## Rattus norvegicus Fhip1b, FHF complex subunit HOOK-interacting protein 1B

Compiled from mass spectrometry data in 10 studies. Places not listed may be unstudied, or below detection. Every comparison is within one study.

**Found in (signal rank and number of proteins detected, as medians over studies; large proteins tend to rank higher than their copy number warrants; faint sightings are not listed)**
* brain	no. 1800 of 3900 (1 study)
* lateral septum	no. 2600 of 3800 (1 study)
* medial amygdala	no. 2900 of 4500 (1 study)
* hippocampus	no. 4000 of 8500 (2 studies, 3800 to 4100)
* frontal cortex	no. 3300 of 5800 (2 studies, 3000 to 3600)
* INS-1E cells	no. 4500 of 10000 (1 study)
* neurointermediate lobe of pituitary	no. 5100 of 7800 (1 study)

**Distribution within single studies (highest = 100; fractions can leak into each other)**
* fractions of INS-1E cells: cytoplasm 100, whole 36, membranes 9, nucleus 8

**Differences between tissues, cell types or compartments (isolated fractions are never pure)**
* cytoplasm vs total lysate — Rattus norvegicus INS-1E cells — 2.1× higher (n=3)
* membrane fraction vs total lysate — Rattus norvegicus INS-1E cells — 5.1× lower (n=3)
* nucleus vs total lysate — Rattus norvegicus INS-1E cells — 4.5× lower (n=3)

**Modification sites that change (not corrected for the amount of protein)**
* S524 phosphorylation (Q66H54): DNP vs untreated — differentiated rat L6 myotubes — 2× lower (n=4)
* S524 phosphorylation (Q66H54): aripiprazole vs untreated — differentiated rat L6 myotubes — 1.6× lower (n=4)
* S530 phosphorylation (Q66H54): berberine vs untreated — differentiated rat L6 myotubes — 2.2× lower (n=4)
* S530 phosphorylation (Q66H54): DNP vs untreated — differentiated rat L6 myotubes — 12× lower (n=4)
* S530 phosphorylation (Q66H54): aripiprazole vs untreated — differentiated rat L6 myotubes — 4.8× lower (n=4)
* S530 phosphorylation (Q66H54): AICAR and A-769662 vs untreated — differentiated rat L6 myotubes — 2.7× lower (n=3)
* S537 phosphorylation (Q66H54): DNP vs untreated — differentiated rat L6 myotubes — 5.4× lower (n=4)
* S543 phosphorylation (Q66H54): berberine vs untreated — differentiated rat L6 myotubes — 1.9× lower (n=4)
* S543 phosphorylation (Q66H54): DNP vs untreated — differentiated rat L6 myotubes — 6.7× lower (n=4)
* S543 phosphorylation (Q66H54): aripiprazole vs untreated — differentiated rat L6 myotubes — 3.7× lower (n=4)
* S547 phosphorylation (Q66H54): DNP vs untreated — differentiated rat L6 myotubes — 6× lower (n=4)
* S716 phosphorylation (Q66H54): aripiprazole vs untreated — differentiated rat L6 myotubes — 3.2× lower (n=4)
* T721 phosphorylation (Q66H54): aripiprazole vs untreated — differentiated rat L6 myotubes — 3.9× lower (n=4)